## KATNB1, Katanin p80 WD40 repeat-containing subunit B1, Macaca fascicularis

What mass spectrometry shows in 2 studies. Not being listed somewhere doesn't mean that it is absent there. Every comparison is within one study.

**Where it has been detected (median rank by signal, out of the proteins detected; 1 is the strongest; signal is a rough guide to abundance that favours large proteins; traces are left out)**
• cerebral cortex  rank 1900 of 5300 (1 study)
• spinal cord  rank 2300 of 5200 (1 study)

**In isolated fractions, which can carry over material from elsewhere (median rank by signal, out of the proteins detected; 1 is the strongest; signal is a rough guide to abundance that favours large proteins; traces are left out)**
• cerebral cortex, synaptosomes  rank 2300 of 7900 (1 study)